TG O-16:0_16:0_16:1

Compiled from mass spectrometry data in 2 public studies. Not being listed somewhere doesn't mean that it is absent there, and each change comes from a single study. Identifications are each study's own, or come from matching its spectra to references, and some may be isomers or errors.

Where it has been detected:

* HEK293 cells (Homo sapiens) — 1 study
* ear skin (Mus musculus) — 1 study
* testis (Mus musculus) — 1 study
* mPDAC1 cells (Mus musculus) — 1 study
* pancreatic cancer cells (Mus musculus) — 1 study

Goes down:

* KrasG12D; Trp53-null mouse pancreatic ductal adenocarcinoma cells (mPDAC1) cultured in TIFM; lipid-depleted vs lipid-replete serum, in TIFM: 2.4x (n=3)